**Sorbin and SH3 domain containing 3 (SORBS3) in Equus caballus [F6SP93]**

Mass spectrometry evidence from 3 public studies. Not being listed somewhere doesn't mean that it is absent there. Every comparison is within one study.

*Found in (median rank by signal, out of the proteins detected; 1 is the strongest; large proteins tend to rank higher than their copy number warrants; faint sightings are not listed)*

myofibroblasts; #1300 of 3200 (1 study)
common digital extensor tendon; #1700 of 3800 (1 study)
superficial digital flexor tendon; #1900 of 4600 (1 study)
deep digital flexor tendon; #1800 of 3900 (1 study)
articular cartilage; #1600 of 3000 (1 study)